Rara Retinoic acid receptor alpha in Mus musculus

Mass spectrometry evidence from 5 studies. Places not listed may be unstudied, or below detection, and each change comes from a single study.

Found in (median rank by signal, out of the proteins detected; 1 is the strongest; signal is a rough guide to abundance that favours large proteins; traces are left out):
bone marrow inflammatory monocytes: no. 4300 of 6700 (1 study)

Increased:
activated vs naive [primary B cells from mouse lymph nodes]: 1.9× (n=3)

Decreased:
MYCi361 vs untreated, both activated [primary B cells from mouse lymph nodes]: 1.7× (n=3)
TLR9 ligand added vs none, in wild-type B cells stimulated with anti-IgM and anti-CD40 [splenic CD23+ B cells from mice, purified and stimulated in vitro]: 1.5× (n=4)
TLR9 ligand added vs none, in Rock1 knockout B cells stimulated with anti-IgM and anti-CD40 [splenic CD23+ B cells from mice, purified and stimulated in vitro]: 1.3× (n=4)
anti-CD40 + IL-4 (40 h) vs naive [B cells purified from lymph nodes of adult C57BL/6 mice]: 1.8× (n=3)
anti-IgM + anti-CD40 + IL-4 (40 h) vs naive [B cells purified from lymph nodes of adult C57BL/6 mice]: 3× (n=3)
midostaurin (100 nM, 24 h) vs untreated [subcellular fractions of mouse Ba/F3 cells expressing FLT3-ITD in the juxtamembrane domain]: 3× (n=3)
CD3/CD28 stimulation for 48 h vs not stimulated, Foxk1 knockout [CD8+ T cells from wild-type mice]: 2× (n=4)